Proteome of stallion (Equus caballus) spermatozoa, fresh and frozen-thawed combined

Ejaculates from fertile stallions were passed through colloidal centrifugation to remove dead spermatozoa and other cells. Each ejaculate was then split, with one half analysed fresh and the other frozen and thawed by a standard cryopreservation protocol. This page combines both halves to show what equine sperm cells contain overall.

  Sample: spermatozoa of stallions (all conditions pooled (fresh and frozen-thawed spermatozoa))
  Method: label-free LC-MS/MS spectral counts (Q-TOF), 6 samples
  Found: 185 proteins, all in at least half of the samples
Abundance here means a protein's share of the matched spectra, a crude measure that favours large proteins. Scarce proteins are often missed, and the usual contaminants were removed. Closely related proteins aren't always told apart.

1. TUBB4A Tubulin beta chain [F7BHV8] — 4%
2. ATP5F1A ATP synthase subunit alpha [F6XUJ2] — 3.8%
3. LOC100072403 Tubulin alpha chain [A0A3Q2HH45] — 3.4%
4. ATP5F1B H(+)-transporting two-sector ATPase [A0A9L0TKA3] — 3.1%
5. ENO1 phosphopyruvate hydratase [A0A3Q2IEM4] — 2.8%
6. ZPBP Zona pellucida binding protein [A0A3Q2GWC0] — 2.8%
7. MDH2 Malate dehydrogenase [F6TYW4] — 2.5%
8. HSPD1 60 kDa heat shock protein, mitochondrial [A0A9L0S8L8] — 2.1%
9. HK1 hexokinase [A0A5F5PLX4] — 2.1%
10. ACO2 Aconitate hydratase, mitochondrial [A0A9L0RDF4] — 1.9%
11. ACR Acrosin [F6ZRT9] — 1.8%
12. IL4I1 L-amino-acid oxidase [A0A5F5PJ15] — 1.7%
13. AKAP4 A-kinase anchoring protein 4 [F6Y5Z4] — 1.6%, detected in 5 of 6
14. SCCPDH Saccharopine dehydrogenase-like oxidoreductase [F6VHF2] — 1.6%
15. PDHB Pyruvate dehydrogenase E1 component subunit beta [A0A9L0THY9] — 1.5%
16. A0A9L0TGT9 Peroxiredoxin-5 — 1.5%
17. SLC25A31 ADP/ATP translocase [F7DPW3] — 1.4%
18. LDHC L-lactate dehydrogenase [A0A5F5PIH4] — 1.4%
19. SPESP1 Sperm equatorial segment protein 1 [A0A9L0RL64] — 1.4%
20. LDHAL6B L-lactate dehydrogenase [A0A9L0SXS2] — 1.3%
21. ACRBP Acrosin-binding protein [A0A9L0R2I4] — 1.2%
22. DLD Dihydrolipoyl dehydrogenase [F6U3F1] — 1.1%
23. LOC100063851 LRRC37A/B like protein 1 C-terminal domain-containing protein [A0A9L0T5T2] — 1.1%
24. K9K4B9 Cytochrome b-c1 complex subunit 2, mitochondrial — 1.1%
25. A0A3Q2HEG1 Fibronectin type-II domain-containing protein — 1.1%
26. HSPA2 Heat shock-related 70 kDa protein 2 [A0A3Q2HZW1] — 1%
27. A0A9L0SLJ4 Chromosome 5 C1orf56 homolog — 1%
28. ABAT 4-aminobutyrate aminotransferase, mitochondrial [A0A5F5PIM6] — 0.99%
29. AKAP3 A-kinase anchoring protein 3 [A0A3Q2HIA1] — 0.97%
30. SPACA1 Sperm acrosome associated 1 [A0A9L0SUM9] — 0.96%
31. RAB2A RAB2A, member RAS onco family [A0A9L0T9H4] — 0.95%
32. SPATA18 Mitochondria-eating protein [A0A3Q2GWW7] — 0.93%
33. SPACA9 Sperm acrosome associated 9 [F6V308] — 0.93%
34. GARIN3 Golgi associated RAB2B interactor family member 3 [A0A9L0SY79] — 0.92%
35. TUBB2A Tubulin beta chain [A0A9R1SR95] — 0.92%
36. GAPDHS Glyceraldehyde-3-phosphate dehydrogenase [A0A3Q2LU41] — 0.9%, detected in 4 of 6
37. PDHA2 Pyruvate dehydrogenase E1 component subunit alpha [A0A5F5PZG6] — 0.88%
38. ROPN1 Rhophilin associated tail protein 1 [F6VE27] — 0.86%
39. SPACA3 Sperm acrosome membrane-associated protein 3 [F7AAD0] — 0.81%
40. IZUMO4 IZUMO family member 4 [F6XSJ6] — 0.81%
41. SLC2A3 Solute carrier family 2, facilitated glucose transporter member 3 [A0A9L0RYT5] — 0.78%
42. A0A3Q2I719 Fibronectin type-II domain-containing protein — 0.76%
43. PRKAR2A cAMP-dependent protein kinase type II-alpha regulatory subunit [A0A3Q2GUY5] — 0.73%
44. ATP5PO ATP synthase peripheral stalk subunit OSCP, mitochondrial [A0A9L0SXV8] — 0.7%
45. LYZL4 Lysozyme A [F6ZMI7] — 0.69%
46. HSPA1L Heat shock 70 kDa protein 1-like [A0A9L0QWJ4] — 0.68%
47. GPI Glucose-6-phosphate isomerase [A0A9L0SXU9] — 0.65%, detected in 5 of 6
48. ATP5B ATP synthase subunit beta [Q0QEN4] — 0.65%
49. ACRV1 Acrosomal vesicle protein 1 [A0A3Q2I040] — 0.64%
50. ACTRT3 Actin related protein T3 [A0A3Q2HJJ5] — 0.6%
51. C1H15orf48 NMES1 [D9ZFG8] — 0.58%
52. A0A9L0S995 IQ domain-containing protein N — 0.58%, detected in 5 of 6
53. COX5A Cytochrome c oxidase subunit 5A, mitochondrial [A0A5F5Q0G4] — 0.56%, detected in 5 of 6
54. PKM Pyruvate kinase [A0A3Q2I196] — 0.55%, detected in 4 of 6
55. ODF2 Outer dense fiber protein 2 [A0A3Q2H439] — 0.54%, detected in 4 of 6
56. CS Citrate synthase [F6XMS1] — 0.53%
57. ASRGL1 Isoaspartyl peptidase/L-asparaginase [A0A3Q2GZX4] — 0.48%, detected in 4 of 6
58. PPP1CC Serine/threonine-protein phosphatase [F7AYW3] — 0.47%, detected in 5 of 6
59. ALDH2 Aldehyde dehydrogenase, mitochondrial [P12762] — 0.47%, detected in 5 of 6
60. SMC1A Structural maintenance of chromosomes protein [A0A5F5PWV0] — 0.46%
61. PRKACA cAMP-dependent protein kinase catalytic subunit alpha [A0A3Q2IEW5] — 0.45%, detected in 5 of 6
62. LOC100070087 Fibronectin type-II domain-containing protein [A0A3Q2HNU3] — 0.43%
63. GK2 glycerol kinase [F6UEE0] — 0.43%, detected in 3 of 6
64. VCP Transitional endoplasmic reticulum ATPase [A0A3Q2HWP9] — 0.42%, detected in 5 of 6
65. AK1 Adenylate kinase isoenzyme 1 [A0A3Q2IFY3] — 0.41%, detected in 5 of 6
66. SPATC1 Spermatosis and centriole associated 1 [A0A9L0TIY4] — 0.41%, detected in 5 of 6
67. LOC100067932 tryptase [F6UD89] — 0.4%
68. SDHA Succinate dehydrogenase [ubiquinone] flavoprotein subunit, mitochondrial [A0A3Q2LMT8] — 0.4%
69. PRKAR1A cAMP-dependent protein kinase type I-alpha regulatory subunit [A0A9L0TGY4] — 0.39%, detected in 4 of 6
70. SLC49A3 Solute carrier family 49 member 3 [F7AES0] — 0.37%
71. CALM1 Calmodulin 1 [A0A3Q2HKL5] — 0.37%, detected in 5 of 6
72. HSPE1 10 kDa heat shock protein, mitochondrial [A0A9L0SWR6] — 0.37%
73. SOD3 Superoxide dismutase [A0A9L0SUY6] — 0.36%, detected in 5 of 6
74. LOC106781590 Kazal-like domain-containing protein [A0A3Q2I1A3] — 0.36%
75. IDH3A Isocitrate dehydrogenase [A0A9L0SWI4] — 0.36%
76. CIMAP1A Ciliary microtubule associated protein 1A [F7E390] — 0.36%, detected in 5 of 6
77. DYNLL2 Dynein light chain LC8-type 2 [A0A3Q2GTG5] — 0.34%, detected in 5 of 6
78. PRDX6 Peroxiredoxin-6 [F7AXI9] — 0.33%, detected in 3 of 6
79. Mn-SOD Superoxide dismutase [Q6X9X0] — 0.32%
80. ABCA14 ATP binding cassette subfamily A member 14 [F6UX18] — 0.32%
81. CYB5R2 NADH-cytochrome b5 reductase [F7DV24] — 0.32%, detected in 4 of 6
82. NT5C1B 5'-nucleotidase, cytosolic IB [F7AJ59] — 0.3%
83. ATP5PD ATP synthase peripheral stalk subunit d [A0A9L0TAI0] — 0.29%, detected in 5 of 6
84. MT-CO2 Cytochrome c oxidase subunit 2 [P48660] — 0.29%, detected in 5 of 6
85. ABHD10 Palmitoyl-protein thioesterase ABHD10, mitochondrial [F6ZNA7] — 0.29%, detected in 4 of 6
86. RAB2B RAB2B, member RAS onco family [F7AWD2] — 0.29%, detected in 4 of 6
87. LOC100061578 Sperm acrosome associated 5 [F6YP75] — 0.29%, detected in 4 of 6
88. PGAM2 Phosphoglycerate mutase [A0A9L0TKB5] — 0.29%, detected in 4 of 6
89. LOC102149479 Kazal-like domain-containing protein [A0A9L0S0X5] — 0.29%, detected in 4 of 6
90. IZUMO1 Izumo sperm-oocyte fusion 1 [A0A3Q2KUM8] — 0.29%, detected in 4 of 6
91. PLCZ1 Phosphoinositide phospholipase C [A0A0B4KE72] — 0.29%, detected in 4 of 6
92. YWHAZ Tyrosine 3-monooxygenase/tryptophan 5-monooxygenase activation protein zeta [A0A9L0SRR1] — 0.28%, detected in 4 of 6
93. ACTL7A Actin-like protein 7A [F6R304] — 0.28%, detected in 3 of 6
94. DNAH17 Dynein axonemal heavy chain 17 [A0A9L0S2Z6] — 0.28%, detected in 3 of 6
95. NDUFS1 NADH-ubiquinone oxidoreductase 75 kDa subunit, mitochondrial [A0A9L0R454] — 0.27%, detected in 5 of 6
96. PACRG Parkin coregulated [A0A3Q2HYS0] — 0.27%, detected in 5 of 6
97. OGDH 2-oxoglutarate dehydrogenase complex component E1 [F6WSE2] — 0.27%, detected in 4 of 6
98. CABYR Calcium-binding tyrosine phosphorylation-regulated protein [A0A3Q2H8I8] — 0.27%, detected in 4 of 6
99. A0A9L0SR64 Glutathione S-transferase — 0.26%, detected in 3 of 6
100. ATP5F1C ATP synthase subunit gamma [A0A3Q2HP00] — 0.25%, detected in 4 of 6
101. K9K3V9 Succinate-CoA ligase subunit beta — 0.24%, detected in 5 of 6
102. P81121 Seminal plasma protein HSP-1 — 0.24%, detected in 5 of 6
103. DPY19L2 Dpy-19 like 2 [A0A3Q2GVU4] — 0.24%, detected in 3 of 6
104. IDH3B Isocitrate dehydrogenase [A0A3Q2IEM5] — 0.23%
105. ELSPBP1 Epididymal sperm-binding protein 1 [A0A9L0SM97] — 0.22%, detected in 5 of 6
106. CFAP20 Cilia and flagella associated protein 20 [F7C1L3] — 0.22%, detected in 5 of 6
107. TMEM190 Transmembrane protein 190 [A0A3Q2HJ43] — 0.22%, detected in 5 of 6
108. SLC25A5 ADP/ATP translocase [A0A5F5PQN7] — 0.22%, detected in 4 of 6
109. NDUFS3 NADH dehydrogenase [ubiquinone] iron-sulfur protein 3, mitochondrial [A0A5F5PRK6] — 0.22%, detected in 5 of 6
110. TPPP2 Tubulin polymerization promoting protein family member 2 [A0A9L0TT02] — 0.22%, detected in 3 of 6
111. RSPH6A Radial spoke head 6 homolog A [A0A5F5PIM7] — 0.21%, detected in 3 of 6
112. A0A9L0RNR2 Dynein light chain — 0.21%, detected in 4 of 6
113. HSP90AA1 Heat shock protein HSP 90-alpha [Q9GKX7] — 0.21%, detected in 3 of 6
114. VAPA Vesicle-associated membrane protein-associated protein A [A0A3Q2H6V0] — 0.21%, detected in 3 of 6
115. ACTRT2 Actin related protein T2 [F7DVW3] — 0.21%, detected in 3 of 6
116. ACE Angiotensin-converting enzyme [F6ZSR4] — 0.2%, detected in 4 of 6
117. COX4I1 Cytochrome c oxidase subunit 4 isoform 1, mitochondrial [F6ZKC8] — 0.2%, detected in 5 of 6
118. CYC1 Cytochrome c1, heme protein, mitochondrial [A0A9L0R7C9] — 0.19%, detected in 4 of 6
119. PGK2 Phosphoglycerate kinase 2 [Q8MIF7] — 0.19%, detected in 3 of 6
120. ACAA2 Mitochondrial 3-ketoacyl-CoA thiolase-like protein [K9K2H8] — 0.18%, detected in 4 of 6
121. DYNLRB2 Dynein light chain roadblock-type 2 [A0A3Q2I230] — 0.17%, detected in 5 of 6
122. CCT7 T-complex protein 1 subunit eta [A0A9L0R3C5] — 0.17%, detected in 4 of 6
123. TPI1 Triosephosphate isomerase [F6TZS9] — 0.17%, detected in 3 of 6
124. DNAH8 Dynein axonemal heavy chain 8 [F6XL90] — 0.17%, detected in 3 of 6
125. HAGH Hydroxyacylglutathione hydrolase, mitochondrial [A0A3Q2HK14] — 0.17%, detected in 4 of 6
126. ACSBG2 long-chain-fatty-acid--CoA ligase [A0A3Q2H0M2] — 0.17%, detected in 3 of 6
127. PEBP4 Phosphatidylethanolamine binding protein 4 [A0A9L0T910] — 0.16%, detected in 3 of 6
128. CCT3 T-complex protein 1 subunit gamma [F6V3D5] — 0.16%, detected in 3 of 6
129. LOC100062681 Cylicin N-terminal domain-containing protein [A0A3Q2IFN4] — 0.15%, detected in 4 of 6
130. LOC100055156 Lysozyme D1 [F7DXW1] — 0.14%, detected in 4 of 6
131. A0A3Q2HAZ2 Actin like 9 — 0.14%, detected in 3 of 6
132. COX7A2 Cytochrome c oxidase subunit 7A2, mitochondrial [A0A9L0RJM5] — 0.14%, detected in 4 of 6
133. PLBD1 Phospholipase B-like [A0A9L0S1D6] — 0.14%, detected in 3 of 6
134. UQCRFS1 Cytochrome b-c1 complex subunit Rieske, mitochondrial [F6QGE9] — 0.14%, detected in 3 of 6
135. PDHA1 Pyruvate dehydrogenase E1 component subunit alpha [F6WQM7] — 0.14%, detected in 3 of 6
136. GOT2 Aspartate aminotransferase, mitochondrial [P08907] — 0.12%, detected in 3 of 6
137. A0A9L0SYS4 Transmembrane protein 89 — 0.12%, detected in 3 of 6
138. K9K3M7 Mitochondrial succinyl-CoA ligase (GDP-forming) subunit alpha-like protein — 0.12%, detected in 4 of 6
139. FH Fumarate hydratase, mitochondrial [A0A9L0TAV2] — 0.12%, detected in 4 of 6
140. LOC100146450 Isoaspartyl peptidase/L-asparaginase [A0A9L0SR30] — 0.12%, detected in 4 of 6
141. A0A5F5PKJ3 Fibronectin type-II domain-containing protein — 0.12%, detected in 3 of 6
142. A0A3Q2GVZ5 Jacalin-type lectin domain-containing protein — 0.1%, detected in 3 of 6
143. OXCT2 3-oxoacid CoA-transferase [A0A9L0S1J1] — 0.1%, detected in 3 of 6
144. RSPH9 Radial spoke head protein 9 homolog [A0A9L0TK33] — 0.096%, detected in 3 of 6
145. LOC102148971 Isopropylmalate dehydrogenase-like domain-containing protein [A0A9L0TBQ5] — 0.095%, detected in 3 of 6
146. ATP5IF1 ATPase inhibitor, mitochondrial [F6ZXT0] — 0.095%, detected in 4 of 6
147. A0A3Q2HAU9 Disintegrin and metalloproteinase domain-containing protein 20-like — 0.095%, detected in 4 of 6
148. SPAG6 Sperm-associated antigen 6 [F6SVJ0] — 0.095%, detected in 3 of 6
149. F6WRC2 Disintegrin and metalloproteinase domain-containing protein 5-like — 0.094%, detected in 4 of 6
150. COX6A1 Cytochrome c oxidase subunit [F6RVC7] — 0.094%, detected in 3 of 6
151. A0A9L0TLF9 non-specific serine/threonine protein kinase — 0.094%, detected in 3 of 6
152. PARK7 protein deglycase [A0A9L0SBB9] — 0.093%, detected in 3 of 6
153. HSPB9 Heat shock protein beta-9 [A0A9L0TKD9] — 0.093%, detected in 3 of 6
154. CCT4 T-complex protein 1 subunit delta [F6Z6Q7] — 0.093%, detected in 3 of 6
155. TCP1 T-complex protein 1 subunit alpha [A0A3Q2HLJ5] — 0.093%, detected in 3 of 6
156. TUFM Elongation factor Tu [F7E244] — 0.072%, detected in 3 of 6
157. A0A9L0SKS8 ATP synthase F(0) complex subunit g, mitochondrial — 0.072%, detected in 3 of 6
158. TTC39D Tetratricopeptide repeat domain 39D [F6WXM7] — 0.072%, detected in 3 of 6
159. ACADM Medium-chain specific acyl-CoA dehydrogenase, mitochondrial [A0A3Q2HVF7] — 0.071%, detected in 3 of 6
160. IARS2 Isoleucine--tRNA ligase, mitochondrial [A0A3Q2I7V9] — 0.071%, detected in 3 of 6
161. LOC100066986 BTB domain-containing protein [F7A6Z7] — 0.071%, detected in 3 of 6
162. LOC100054838 Family with sequence similarity 209 member B [F6TI23] — 0.071%, detected in 3 of 6
163. MIF Macrophage migration inhibitory factor [F6S243] — 0.07%, detected in 3 of 6
164. ACADVL Very long-chain specific acyl-CoA dehydrogenase, mitochondrial [A0A3Q2H2J1] — 0.07%, detected in 3 of 6
165. MAN2C1 alpha-mannosidase [F6YTG8] — 0.07%, detected in 3 of 6
166. CLU Clusterin [Q29482] — 0.07%, detected in 3 of 6
167. LDHA L-lactate dehydrogenase [A0A9L0S7B8] — 0.07%, detected in 3 of 6
168. LOC111773936 F-actin-capping protein subunit alpha [A0A3Q2HB92] — 0.048%, detected in 3 of 6
169. FAHD2A Fumarylacetoacetate hydrolase domain containing 2A [A0A5F5PJB5] — 0.048%, detected in 3 of 6
170. CYLC1 Cylicin 1 [A0A9L0TK52] — 0.048%, detected in 3 of 6
171. AK8 Adenylate kinase 8 [A0A9L0SF14] — 0.047%, detected in 3 of 6
172. ACAT1 Acetyl-CoA acetyltransferase, mitochondrial [F7CE45] — 0.047%, detected in 3 of 6
173. HADHA Trifunctional enzyme subunit alpha, mitochondrial [F6TVY8] — 0.047%, detected in 3 of 6
174. FSCB Fibrous sheath CABYR binding protein [F6ZGR7] — 0.047%, detected in 3 of 6
175. AK7 Adenylate kinase 7 [A0A5F5PQX6] — 0.047%, detected in 3 of 6
176. SAXO1 Stabilizer of axonemal microtubules 1 [A0A5F5PLW0] — 0.047%, detected in 3 of 6
177. DNALI1 Axonemal dynein light intermediate polypeptide 1 [F7DKP4] — 0.047%, detected in 3 of 6
178. CFAP57 Cilia- and flagella-associated protein 57 [F6TVM2] — 0.047%, detected in 3 of 6
179. AK2 Adenylate kinase 2, mitochondrial [F6XJN4] — 0.047%, detected in 3 of 6
180. CHDH Choline dehydrogenase [F6PXM9] — 0.047%, detected in 3 of 6
181. SYPL1 Synaptophysin like 1 [A0A3Q2HJM2] — 0.047%, detected in 3 of 6
182. UQCRQ Cytochrome b-c1 complex subunit 8 [A0A3Q2HF92] — 0.047%, detected in 3 of 6
183. PHB1 Prohibitin [A0A3Q2H5B0] — 0.047%, detected in 3 of 6
184. AKR1B1 Aldo-keto reductase family 1 member B1 [A0A3Q2HCD2] — 0.047%, detected in 3 of 6
185. ACTB Actin, cytoplasmic 1 [P60708] — 0.047%, detected in 3 of 6

The most abundant proteins are flagellar tubulins, mitochondrial ATP synthase and citric-acid-cycle enzymes, and acrosomal proteins such as acrosin, zona pellucida binding protein and acrosin-binding protein. The sperm-specific pyruvate dehydrogenase subunit PDHA2 ranks well above its somatic counterpart PDHA1, and the sperm-specific LDHC and GAPDHS are prominent, as expected for germ cells. Fibronectin type-II domain proteins are most likely seminal plasma proteins that coat the sperm surface rather than proteins made by the sperm themselves. Values are each protein's share of the spectral counts, not absolute amounts. The fresh and frozen-thawed samples are paired halves of the same ejaculates, pooled across stallions, so the replicates are not independent individuals.